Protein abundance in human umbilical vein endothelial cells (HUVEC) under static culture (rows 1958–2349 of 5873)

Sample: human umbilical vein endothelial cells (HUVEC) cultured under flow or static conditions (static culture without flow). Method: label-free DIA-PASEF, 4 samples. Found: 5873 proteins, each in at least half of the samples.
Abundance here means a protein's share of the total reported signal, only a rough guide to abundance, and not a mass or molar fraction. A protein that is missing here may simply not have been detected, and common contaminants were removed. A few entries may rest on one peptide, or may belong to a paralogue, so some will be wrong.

| Gene | Description | Amount (ppm) |
| --- | --- | --- |
| INPP5D | Phosphatidylinositol 3,4,5-trisphosphate 5-phosphatase 1 | 80 |
| ALDH1A2 | Retinal dehydrogenase 2 | 80 |
| LRSAM1 | E3 ubiquitin-protein ligase LRSAM1 | 80 |
| EI24 | Etoposide-induced protein 2.4 homolog | 80 |
| ATP6V1D | V-type proton ATPase subunit D | 80 |
| NSDHL | Sterol-4-alpha-carboxylate 3-dehydrogenase, decarboxylating | 79 |
| PALLD | Palladin | 79 |
| CCDC22 | Coiled-coil domain-containing protein 22 | 79 |
| PRPF3 | U4/U6 small nuclear ribonucleoprotein Prp3 | 79 |
| SNAP29 | Synaptosomal-associated protein 29 | 79 |
| CDK1 | Cyclin-dependent kinase 1 | 79 |
| RAB5A | Ras-related protein Rab-5A | 79 |
| GOPC | Golgi-associated PDZ and coiled-coil motif-containing protein | 79 |
| PTRHD1 | Putative peptidyl-tRNA hydrolase PTRHD1 | 79 |
| RHOC | Rho-related GTP-binding protein RhoC | 79 |
| GINS2 | DNA replication complex GINS protein PSF2 | 79 |
| MRPL58 | Large ribosomal subunit protein mL62 | 79 |
| C19orf53 | Leydig cell tumor 10 kDa protein homolog | 79 |
| MAN2B1 | Lysosomal alpha-mannosidase | 79 |
| PSIP1 | PC4 and SFRS1-interacting protein | 79 |
| AP1S1 | AP-1 complex subunit sigma-1A | 78 |
| SNAPIN | SNARE-associated protein Snapin | 78 |
| VAPB | Vesicle-associated membrane protein-associated protein B/C | 78 |
| COA3 | Cytochrome c oxidase assembly factor 3 homolog, mitochondrial | 78 |
| DOCK4 | Dedicator of cytokinesis protein 4 | 78 |
| CCDC124 | Coiled-coil domain-containing protein 124 | 78 |
| ACACA | Acetyl-CoA carboxylase 1 | 78 |
| COL12A1 | Collagen alpha-1(XII) chain | 78 |
| TMEM205 | Transmembrane protein 205 | 78 |
| UQCRQ | Cytochrome b-c1 complex subunit 8 | 78 |
| GNL3 | Guanine nucleotide-binding protein-like 3 | 78 |
| LUZP1 | Leucine zipper protein 1 | 78 |
| RPL22L1 | Ribosomal protein eL22-like | 77 |
| GLYR1 | Cytokine-like nuclear factor N-PAC | 77 |
| MRPS10 | Small ribosomal subunit protein uS10m | 77 |
| MRPL13 | Large ribosomal subunit protein uL13m | 77 |
| SMARCB1 | SWI/SNF-related matrix-associated actin-dependent regulator of chromatin subfamily B member 1 | 77 |
| GRAP | GRB2-related adapter protein | 77 |
| POLR2L | DNA-directed RNA polymerases I, II, and III subunit RPABC5 | 77 |
| NCBP1 | Nuclear cap-binding protein subunit 1 | 77 |
| MYO1D | Unconventional myosin-Id | 77 |
| CBX1 | Chromobox protein homolog 1 | 77 |
| COPS7A | COP9 signalosome complex subunit 7a | 77 |
| MRPL38 | Large ribosomal subunit protein mL38 | 77 |
| MCRIP1 | Mapk-regulated corepressor-interacting protein 1 | 77 |
| MIEN1 | Migration and invasion enhancer 1 | 77 |
| GMPPA | Mannose-1-phosphate guanylyltransferase regulatory subunit alpha | 77 |
| NT5DC2 | 5'-nucleotidase domain-containing protein 2 | 77 |
| PNPO | Pyridoxine-5'-phosphate oxidase | 77 |
| VPS28 | Vacuolar protein sorting-associated protein 28 homolog | 77 |
| RABGGTA | Geranylgeranyl transferase type-2 subunit alpha | 77 |
| MTX1 | Metaxin-1 | 77 |
| YTHDC1 | YTH domain-containing protein 1 | 76 |
| JUP | Junction plakoglobin | 76 |
| SCAMP3 | Secretory carrier-associated membrane protein 3 | 76 |
| CLDN5 | Claudin-5 | 76 |
| DAB2 | Disabled homolog 2 | 76 |
| ADPRS | ADP-ribosylhydrolase ARH3 | 76 |
| PNN | Pinin | 76 |
| WDR12 | Ribosome biogenesis protein WDR12 | 76 |
| OPA3 | Optic atrophy 3 protein | 76 |
| UBAP2 | Ubiquitin-associated protein 2 | 76 |
| YTHDF3 | YTH domain-containing family protein 3 | 76 |
| NDUFB5 | NADH dehydrogenase [ubiquinone] 1 beta subcomplex subunit 5, mitochondrial | 76 |
| ATP6V1H | V-type proton ATPase subunit H | 76 |
| CUL1 | Cullin-1 | 76 |
| EPS15 | Epidermal growth factor receptor substrate 15 | 76 |
| SEPHS1 | Selenide, water dikinase 1 | 76 |
| SIGMAR1 | Sigma non-opioid intracellular receptor 1 | 76 |
| SKIC2 | Superkiller complex protein 2 | 76 |
| MCM2 | DNA replication licensing factor MCM2 | 76 |
| SELENOH | Selenoprotein H | 76 |
| PEX11B | Peroxisomal membrane protein 11B | 76 |
| ATP6AP1 | V-type proton ATPase subunit S1 | 76 |
| PSMG3 | Proteasome assembly chaperone 3 | 75 |
| APOO | MICOS complex subunit MIC26 | 75 |
| SMC2 | Structural maintenance of chromosomes protein 2 | 75 |
| HIP1R | Huntingtin-interacting protein 1-related protein | 75 |
| ALDH4A1 | Delta-1-pyrroline-5-carboxylate dehydrogenase, mitochondrial | 75 |
| ATG7 | Ubiquitin-like modifier-activating enzyme ATG7 | 75 |
| LOXL2 | Lysyl oxidase homolog 2 | 75 |
| TIMM13 | Mitochondrial import inner membrane translocase subunit Tim13 | 75 |
| COASY | Bifunctional coenzyme A synthase | 75 |
| PSMF1 | Proteasome inhibitor PI31 subunit | 75 |
| SP3 | Transcription factor Sp3 | 75 |
| NUP214 | Nuclear pore complex protein Nup214 | 75 |
| PLD1 | Phospholipase D1 | 75 |
| NUDCD2 | NudC domain-containing protein 2 | 75 |
| TACO1 | Translational activator of cytochrome c oxidase 1 | 75 |
| PPP6C | Serine/threonine-protein phosphatase 6 catalytic subunit | 74 |
| WBP11 | WW domain-binding protein 11 | 74 |
| GGT5 | Glutathione hydrolase 5 proenzyme | 74 |
| LRRFIP1 | Leucine-rich repeat flightless-interacting protein 1 | 74 |
| SEC24A | Protein transport protein Sec24A | 74 |
| U2SURP | U2 snRNP-associated SURP motif-containing protein | 74 |
| FKBP8 | Peptidyl-prolyl cis-trans isomerase FKBP8 | 74 |
| CSNK2A2 | Casein kinase II subunit alpha' | 74 |
| UBLCP1 | Ubiquitin-like domain-containing CTD phosphatase 1 | 74 |
| PDCD11 | Protein RRP5 homolog | 74 |
| TRMT10C | tRNA methyltransferase 10 homolog C | 74 |
| PTPN11 | Tyrosine-protein phosphatase non-receptor type 11 | 74 |
| PROS1 | Vitamin K-dependent protein S | 74 |
| LIPA | Lysosomal acid lipase/cholesteryl ester hydrolase | 74 |
| RMDN1 | Regulator of microtubule dynamics protein 1 | 74 |
| POLDIP3 | Polymerase delta-interacting protein 3 | 74 |
| PPP3R1 | Calcineurin subunit B type 1 | 74 |
| DDX42 | ATP-dependent RNA helicase DDX42 | 73 |
| MED17 | Mediator of RNA polymerase II transcription subunit 17 | 73 |
| NEK9 | Serine/threonine-protein kinase Nek9 | 73 |
| NAGLU | Alpha-N-acetylglucosaminidase | 73 |
| SMARCA2 | SWI/SNF-related matrix-associated actin-dependent regulator of chromatin subfamily A member 2 | 73 |
| GET4 | Golgi to ER traffic protein 4 homolog | 73 |
| IWS1 | Protein IWS1 homolog | 73 |
| NEK7 | Serine/threonine-protein kinase Nek7 | 73 |
| DDB2 | DNA damage-binding protein 2 | 73 |
| CSNK1A1 | Casein kinase I isoform alpha | 73 |
| SNW1 | SNW domain-containing protein 1 | 73 |
| DDX3Y | ATP-dependent RNA helicase DDX3Y | 73 |
| ARFGAP3 | ADP-ribosylation factor GTPase-activating protein 3 | 73 |
| PI4K2A | Phosphatidylinositol 4-kinase type 2-alpha | 73 |
| PHF5A | PHD finger-like domain-containing protein 5A | 73 |
| PPME1 | Protein phosphatase methylesterase 1 | 73 |
| SELENOT | Thioredoxin reductase-like selenoprotein T | 73 |
| MIX23 | Protein MIX23 | 73 |
| SRP9 | Signal recognition particle 9 kDa protein | 73 |
| SLC44A2 | Choline transporter-like protein 2 | 73 |
| ACYP1 | Acylphosphatase-1 | 73 |
| RHOT2 | Mitochondrial Rho GTPase 2 | 72 |
| FNDC3B | Fibronectin type III domain-containing protein 3B | 72 |
| VPS13C | Intermembrane lipid transfer protein VPS13C | 72 |
| NPLOC4 | Nuclear protein localization protein 4 homolog | 72 |
| PPID | Peptidyl-prolyl cis-trans isomerase D | 72 |
| GALNT1 | Polypeptide N-acetylgalactosaminyltransferase 1 | 72 |
| LGMN | Legumain | 72 |
| MIA3 | Transport and Golgi organization protein 1 homolog | 72 |
| MPG | DNA-3-methyladenine glycosylase | 72 |
| AAMDC | Mth938 domain-containing protein | 72 |
| CISD2 | CDGSH iron-sulfur domain-containing protein 2 | 72 |
| PDXDC1 | Pyridoxal-dependent decarboxylase domain-containing protein 1 | 72 |
| MOCS2 | Molybdopterin synthase sulfur carrier subunit | 72 |
| CHCHD2P9/CHCHD2 | Putative coiled-coil-helix-coiled-coil-helix domain-containing protein CHCHD2P9, mitochondrial | 72 |
| ARFGAP2 | ADP-ribosylation factor GTPase-activating protein 2 | 72 |
| SNRPF | Small nuclear ribonucleoprotein F | 72 |
| MCM5 | DNA replication licensing factor MCM5 | 72 |
| RAVER1 | Ribonucleoprotein PTB-binding 1 | 72 |
| TRAPPC4 | Trafficking protein particle complex subunit 4 | 72 |
| RRM2B | Ribonucleoside-diphosphate reductase subunit M2 B | 72 |
| AURKAIP1 | Small ribosomal subunit protein mS38 | 72 |
| CTNNBL1 | Beta-catenin-like protein 1 | 72 |
| RIGI | Antiviral innate immune response receptor RIG-I | 72 |
| HEATR1 | HEAT repeat-containing protein 1 | 72 |
| EXOC4 | Exocyst complex component 4 | 72 |
| CYB5R1 | NADH-cytochrome b5 reductase 1 | 72 |
| NENF | Neudesin | 72 |
| MAOA | Amine oxidase [flavin-containing] A | 72 |
| WDFY1 | WD repeat and FYVE domain-containing protein 1 | 72 |
| IDH3B | Isocitrate dehydrogenase [NAD] subunit beta, mitochondrial | 71 |
| GIGYF2 | GRB10-interacting GYF protein 2 | 71 |
| RABIF | Guanine nucleotide exchange factor MSS4 | 71 |
| TIMM50 | Mitochondrial import inner membrane translocase subunit TIM50 | 71 |
| MTREX | Exosome RNA helicase MTR4 | 71 |
| BROX | BRO1 domain-containing protein BROX | 71 |
| PPP1R13L | RelA-associated inhibitor | 71 |
| GNA13 | Guanine nucleotide-binding protein subunit alpha-13 | 71 |
| TSNAX | Translin-associated protein X | 71 |
| RGPD1/RGPD2 | RANBP2-like and GRIP domain-containing protein 1 | 71 |
| SELENBP1 | Methanethiol oxidase | 71 |
| MYO10 | Unconventional myosin-X | 71 |
| UQCR10 | Cytochrome b-c1 complex subunit 9 | 71 |
| CTBP2 | C-terminal-binding protein 2 | 71 |
| WASF2 | Actin-binding protein WASF2 | 71 |
| MRPL41 | Large ribosomal subunit protein mL41 | 71 |
| AHCYL1 | S-adenosylhomocysteine hydrolase-like protein 1 | 71 |
| SLC25A10 | Mitochondrial dicarboxylate carrier | 71 |
| WDR3 | WD repeat-containing protein 3 | 71 |
| DIS3 | Exosome complex exonuclease RRP44 | 71 |
| ATP6V1C1 | V-type proton ATPase subunit C 1 | 71 |
| CUL3 | Cullin-3 | 71 |
| EML4 | Echinoderm microtubule-associated protein-like 4 | 70 |
| MIPEP | Mitochondrial intermediate peptidase | 70 |
| TP53BP1 | TP53-binding protein 1 | 70 |
| LYPLAL1 | Lysophospholipase-like protein 1 | 70 |
| HTRA1 | Serine protease HTRA1 | 70 |
| MRPL24 | Large ribosomal subunit protein uL24m | 70 |
| GSK3B | Glycogen synthase kinase-3 beta | 70 |
| GIT1 | ARF GTPase-activating protein GIT1 | 70 |
| SLC25A22 | Mitochondrial glutamate carrier 1 | 70 |
| GMDS | GDP-mannose 4,6 dehydratase | 70 |
| SORBS3 | Vinexin | 70 |
| MBNL1 | Muscleblind-like protein 1 | 70 |
| PARP4 | Protein mono-ADP-ribosyltransferase PARP4 | 70 |
| COL4A2 | Collagen alpha-2(IV) chain | 70 |
| NDUFAF7 | Protein arginine methyltransferase NDUFAF7, mitochondrial | 70 |
| KIF13B | Kinesin-like protein KIF13B | 70 |
| TSG101 | Tumor susceptibility gene 101 protein | 70 |
| UTRN | Utrophin | 70 |
| CLPTM1L | Lipid scramblase CLPTM1L | 69 |
| MRPL19 | Large ribosomal subunit protein bL19m | 69 |
| SMAP1 | Stromal membrane-associated protein 1 | 69 |
| PDE12 | 2',5'-phosphodiesterase 12 | 69 |
| EIF2B4 | Translation initiation factor eIF2B subunit delta | 69 |
| COX7A2L | Cytochrome c oxidase subunit 7A2-like, mitochondrial | 69 |
| MRPL37 | Large ribosomal subunit protein mL37 | 69 |
| NUP62 | Nuclear pore glycoprotein p62 | 69 |
| KPNA1 | Importin subunit alpha-5 | 69 |
| ILKAP | Integrin-linked kinase-associated serine/threonine phosphatase 2C | 69 |
| NCBP2 | Nuclear cap-binding protein subunit 2 | 69 |
| ISOC1 | Isochorismatase domain-containing protein 1 | 69 |
| GLCE | D-glucuronyl C5-epimerase | 69 |
| PPIE | Peptidyl-prolyl cis-trans isomerase E | 69 |
| STAT6 | Signal transducer and activator of transcription 6 | 69 |
| HGS | Hepatocyte growth factor-regulated tyrosine kinase substrate | 69 |
| PPP4C | Serine/threonine-protein phosphatase 4 catalytic subunit | 69 |
| FSTL1 | Follistatin-related protein 1 | 69 |
| MRPL1 | Large ribosomal subunit protein uL1m | 69 |
| ZCCHC8 | Zinc finger CCHC domain-containing protein 8 | 69 |
| KLC2 | Kinesin light chain 2 | 69 |
| ABI3 | ABI gene family member 3 | 69 |
| UBE2E3 | Ubiquitin-conjugating enzyme E2 E3 | 69 |
| GSR | Glutathione reductase, mitochondrial | 68 |
| HMGCL | Hydroxymethylglutaryl-CoA lyase, mitochondrial | 68 |
| CPD | Carboxypeptidase D | 68 |
| RAB34 | Ras-related protein Rab-34 | 68 |
| ROCK2 | Rho-associated protein kinase 2 | 68 |
| ENTPD1 | Ectonucleoside triphosphate diphosphohydrolase 1 | 68 |
| FAM184B | Protein FAM184B | 68 |
| WBP2 | WW domain-binding protein 2 | 68 |
| NEXN | Nexilin | 68 |
| ERMP1 | Endoplasmic reticulum metallopeptidase 1 | 68 |
| ZC3H15 | Zinc finger CCCH domain-containing protein 15 | 68 |
| ATP6V1F | V-type proton ATPase subunit F | 68 |
| UFL1 | E3 UFM1-protein ligase 1 | 68 |
| KYAT3 | Kynurenine--oxoglutarate transaminase 3 | 68 |
| MRPS28 | Small ribosomal subunit protein bS1m | 68 |
| GBP2 | Guanylate-binding protein 2 | 68 |
| GNAI3 | Guanine nucleotide-binding protein G(i) subunit alpha-3 | 68 |
| MAP7D1 | MAP7 domain-containing protein 1 | 68 |
| SPRYD4 | SPRY domain-containing protein 4 | 68 |
| MYCT1 | Myc target protein 1 | 68 |
| NLN | Neurolysin, mitochondrial | 68 |
| TAPBP | Tapasin | 67 |
| OGFR | Opioid growth factor receptor | 67 |
| DIP2B | Disco-interacting protein 2 homolog B | 67 |
| TMEM167A | Protein kish-A | 67 |
| FAM162A | Protein FAM162A | 67 |
| RPS27 | Small ribosomal subunit protein eS27 | 67 |
| CMC1 | COX assembly mitochondrial protein homolog | 67 |
| SMCHD1 | Structural maintenance of chromosomes flexible hinge domain-containing protein 1 | 67 |
| CHUK | Inhibitor of nuclear factor kappa-B kinase subunit alpha | 67 |
| HTRA2 | Serine protease HTRA2, mitochondrial | 67 |
| ECHDC1 | Ethylmalonyl-CoA decarboxylase | 67 |
| BABAM1 | BRISC and BRCA1-A complex member 1 | 67 |
| ZFR | Zinc finger RNA-binding protein | 67 |
| MCFD2 | Multiple coagulation factor deficiency protein 2 | 67 |
| GNAQ | Guanine nucleotide-binding protein G(q) subunit alpha | 67 |
| ACSS1 | Acetyl-coenzyme A synthetase 2-like, mitochondrial | 67 |
| GUK1 | Guanylate kinase | 67 |
| SVIL | Supervillin | 67 |
| WDR43 | WD repeat-containing protein 43 | 67 |
| RER1 | Protein RER1 | 67 |
| SPNS1 | Protein spinster homolog 1 | 67 |
| CDK5RAP3 | CDK5 regulatory subunit-associated protein 3 | 67 |
| SURF6 | Surfeit locus protein 6 | 67 |
| HGH1 | Protein HGH1 homolog | 66 |
| ITPR3 | Inositol 1,4,5-trisphosphate-gated calcium channel ITPR3 | 66 |
| NRDC | Nardilysin | 66 |
| TP53RK | EKC/KEOPS complex subunit TP53RK | 66 |
| UAP1L1 | UDP-N-acetylhexosamine pyrophosphorylase-like protein 1 | 66 |
| DDX47 | Probable ATP-dependent RNA helicase DDX47 | 66 |
| NQO1 | NAD(P)H dehydrogenase [quinone] 1 | 66 |
| YIPF4 | Protein YIPF4 | 66 |
| YIPF5 | Protein YIPF5 | 66 |
| RBM10 | RNA-binding protein 10 | 66 |
| GNPNAT1 | Glucosamine 6-phosphate N-acetyltransferase | 66 |
| GNB1 | Guanine nucleotide-binding protein G(I)/G(S)/G(T) subunit beta-1 | 66 |
| DTD1 | D-aminoacyl-tRNA deacylase 1 | 66 |
| UVRAG | UV radiation resistance-associated gene protein | 66 |
| GALNT4 | Polypeptide N-acetylgalactosaminyltransferase 4 | 66 |
| RHOG | Rho-related GTP-binding protein RhoG | 66 |
| NTPCR | Cancer-related nucleoside-triphosphatase | 66 |
| PPCDC | Phosphopantothenoylcysteine decarboxylase | 66 |
| TSR1 | Pre-rRNA-processing protein TSR1 homolog | 66 |
| ITGB3 | Integrin beta-3 | 65 |
| LCMT1 | Leucine carboxyl methyltransferase 1 | 65 |
| UBA5 | Ubiquitin-like modifier-activating enzyme 5 | 65 |
| NCK1 | SH2/SH3 adapter protein NCK1 | 65 |
| THOC1 | THO complex subunit 1 | 65 |
| MFSD10 | Major facilitator superfamily domain-containing protein 10 | 65 |
| CAMK2G | Calcium/calmodulin-dependent protein kinase type II subunit gamma | 65 |
| TOMM34 | Mitochondrial import receptor subunit TOM34 | 65 |
| MRPS26 | Small ribosomal subunit protein mS26 | 65 |
| OSBP | Oxysterol-binding protein 1 | 65 |
| WASL | Actin nucleation-promoting factor WASL | 65 |
| ALDH16A1 | Aldehyde dehydrogenase family 16 member A1 | 65 |
| MRTO4 | mRNA turnover protein 4 homolog | 65 |
| TMEM11 | Transmembrane protein 11, mitochondrial | 65 |
| FTSJ3 | pre-rRNA 2'-O-ribose RNA methyltransferase FTSJ3 | 65 |
| TIPRL | TIP41-like protein | 65 |
| FADS3 | Fatty acid desaturase 3 | 65 |
| DDRGK1 | DDRGK domain-containing protein 1 | 65 |
| DERA | Deoxyribose-phosphate aldolase | 65 |
| EPS15L1 | Epidermal growth factor receptor substrate 15-like 1 | 65 |
| TMEM230 | Transmembrane protein 230 | 65 |
| RNF25 | E3 ubiquitin-protein ligase RNF25 | 65 |
| UPP1 | Uridine phosphorylase 1 | 65 |
| PSMG2 | Proteasome assembly chaperone 2 | 65 |
| VMA21 | Vacuolar ATPase assembly integral membrane protein VMA21 | 64 |
| PAIP1 | Polyadenylate-binding protein-interacting protein 1 | 64 |
| NUP155 | Nuclear pore complex protein Nup155 | 64 |
| ENAH | Protein enabled homolog | 64 |
| APAF1 | Apoptotic protease-activating factor 1 | 64 |
| TMEM97 | Sigma intracellular receptor 2 | 64 |
| TUBG1 | Tubulin gamma-1 chain | 64 |
| ORMDL2 | ORM1-like protein 2 | 64 |
| SPAG9 | C-Jun-amino-terminal kinase-interacting protein 4 | 64 |
| RRP12 | RRP12-like protein | 64 |
| SNX5 | Sorting nexin-5 | 64 |
| DNAJC19 | Mitochondrial import inner membrane translocase subunit TIM14 | 64 |
| PTPN23 | Tyrosine-protein phosphatase non-receptor type 23 | 64 |
| VPS26B | Vacuolar protein sorting-associated protein 26B | 64 |
| SNRPE | Small nuclear ribonucleoprotein E | 64 |
| PITHD1 | PITH domain-containing protein 1 | 64 |
| ARRB1 | Beta-arrestin-1 | 64 |
| LCLAT1 | Lysocardiolipin acyltransferase 1 | 64 |
| USP10 | Ubiquitin carboxyl-terminal hydrolase 10 | 64 |
| SEMA4C | Semaphorin-4C | 64 |
| STX6 | Syntaxin-6 | 64 |
| POGLUT1 | Protein O-glucosyltransferase 1 | 64 |
| DCAF8 | DDB1- and CUL4-associated factor 8 | 64 |
| SIAE | Sialate O-acetylesterase | 64 |
| DNPH1 | 5-hydroxymethyl-dUMP N-hydrolase | 64 |
| ADD1 | Alpha-adducin | 64 |
| TMEM35A | Novel acetylcholine receptor chaperone | 64 |
| CELF2 | CUGBP Elav-like family member 2 | 64 |
| NOVA2 | RNA-binding protein Nova-2 | 64 |
| YIF1A | Protein YIF1A | 63 |
| CASP6 | Caspase-6 | 63 |
| BCL10 | B-cell lymphoma/leukemia 10 | 63 |
| AIDA | Axin interactor, dorsalization-associated protein | 63 |
| CCDC86 | Coiled-coil domain-containing protein 86 | 63 |
| TSC22D2 | TSC22 domain family protein 2 | 63 |
| AARSD1 | Alanyl-tRNA editing protein Aarsd1 | 63 |
| CSTF3 | Cleavage stimulation factor subunit 3 | 63 |
| VPS16 | Vacuolar protein sorting-associated protein 16 homolog | 63 |
| NF2 | Merlin | 63 |
| CIAO2B | Cytosolic iron-sulfur assembly component 2B | 63 |
| POLDIP2 | Polymerase delta-interacting protein 2 | 63 |
| LRBA | Lipopolysaccharide-responsive and beige-like anchor protein | 63 |
| STXBP3 | Syntaxin-binding protein 3 | 63 |
| EXOSC10 | Exosome complex component 10 | 63 |
| TRIP12 | E3 ubiquitin-protein ligase TRIP12 | 63 |
| NHP2 | H/ACA ribonucleoprotein complex subunit 2 | 63 |
| PAPOLA | Poly(A) polymerase alpha | 63 |
| MRAS | Ras-related protein M-Ras | 63 |
| SKIC3 | Superkiller complex protein 3 | 63 |
| PDP1 | [Pyruvate dehydrogenase [acetyl-transferring]]-phosphatase 1, mitochondrial | 63 |
| FAHD2A | Oxaloacetate tautomerase FAHD2A, mitochondrial | 63 |
| VPS4A | Vacuolar protein sorting-associated protein 4A | 63 |
| ABCD3 | ATP-binding cassette sub-family D member 3 | 63 |
| PRPF4 | U4/U6 small nuclear ribonucleoprotein Prp4 | 63 |
| PDPR | Pyruvate dehydrogenase phosphatase regulatory subunit, mitochondrial | 63 |
| STX4 | Syntaxin-4 | 63 |
| MYO1E | Unconventional myosin-Ie | 63 |
| CNOT3 | CCR4-NOT transcription complex subunit 3 | 62 |
| UBQLN1 | Ubiquilin-1 | 62 |
| ALAD | Delta-aminolevulinic acid dehydratase | 62 |
| PRKCH | Protein kinase C eta type | 62 |
| NR2F2 | COUP transcription factor 2 | 62 |
| TBC1D15 | TBC1 domain family member 15 | 62 |
| CLPX | ATP-dependent clpX-like chaperone, mitochondrial | 62 |
| DNMBP | Dynamin-binding protein | 62 |
| MCM4 | DNA replication licensing factor MCM4 | 62 |
| CLUH | Clustered mitochondria protein homolog | 62 |
| PPFIBP1 | Liprin-beta-1 | 62 |
| DDX27 | Probable ATP-dependent RNA helicase DDX27 | 62 |
| AFG2B | ATPase family gene 2 protein homolog B | 62 |
| LZIC | Protein LZIC | 62 |
| RPL7L1 | Ribosomal protein uL30-like | 62 |
| MRPS15 | Small ribosomal subunit protein uS15m | 62 |
| DR1 | Protein Dr1 | 62 |
| PRRC2A | Protein PRRC2A | 62 |
| TM9SF1 | Transmembrane 9 superfamily member 1 | 62 |
| RAB22A | Ras-related protein Rab-22A | 62 |
| ZNF185 | Zinc finger protein 185 | 62 |
| S1PR1 | Sphingosine 1-phosphate receptor 1 | 62 |
| GMPR2 | GMP reductase 2 | 62 |
| CHMP3 | Charged multivesicular body protein 3 | 62 |
| RIPK1 | Receptor-interacting serine/threonine-protein kinase 1 | 61 |
| UBE2D1/UBE2D4 | Ubiquitin-conjugating enzyme E2 D1 | 61 |
| BOP1 | Ribosome biogenesis protein BOP1 | 61 |
| HSPA12B | Heat shock 70 kDa protein 12B | 61 |
| CLNS1A | Methylosome subunit pICln | 61 |